== fha1 (Fha1) in Pseudomonas aeruginosa ==

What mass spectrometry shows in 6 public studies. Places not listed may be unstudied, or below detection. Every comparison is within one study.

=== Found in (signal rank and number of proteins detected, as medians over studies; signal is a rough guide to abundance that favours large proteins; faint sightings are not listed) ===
- cultured cells (Pseudomonas aeruginosa with Pseudomonas phage phiKZ): #1600 of 3300 (1 study)
- cultured cells: #2000 of 3800 (5 studies, 1400 to 2500)

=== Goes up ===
- Pseudomonas aeruginosa clinical isolate LESB58 grown in cation-adjusted Mueller-Hinton broth; carbenicillin (4 h) vs untreated 4 h control: 7.6-fold (n=4)